== Metabolites identified in leaves of uninoculated melon plants (Cucumis melo) ==

Leaves were collected from melon plants grown without bacterial inoculation. They served as controls in a study where other plants were treated with Pseudomonas and Bacillus species. Compounds were named by matching fragment spectra to reference libraries, so the list shows what could be identified rather than the full leaf metabolome.

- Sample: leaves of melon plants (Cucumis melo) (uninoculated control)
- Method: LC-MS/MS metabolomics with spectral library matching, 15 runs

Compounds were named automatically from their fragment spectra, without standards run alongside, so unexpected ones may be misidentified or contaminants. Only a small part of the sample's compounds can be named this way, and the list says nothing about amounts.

Loliolide: identified in 15 of 15 runs; Pantothenic acid: identified in 15 of 15 runs; Citric acid: identified in 13 of 15 runs; N-Acetylproline: identified in 7 of 15 runs; Sinapic acid: identified in 4 of 15 runs; Dihydroactinidiolide: identified in 3 of 15 runs; N6-Threonylcarbamoyladenosine: identified in 3 of 15 runs; Antheraxanthin: identified in 2 of 15 runs.

Several identifications come from carotenoid metabolism. Antheraxanthin is a xanthophyll-cycle pigment, and loliolide and dihydroactinidiolide are known breakdown products of carotenoids. Sinapic acid belongs to the phenylpropanoid pathway.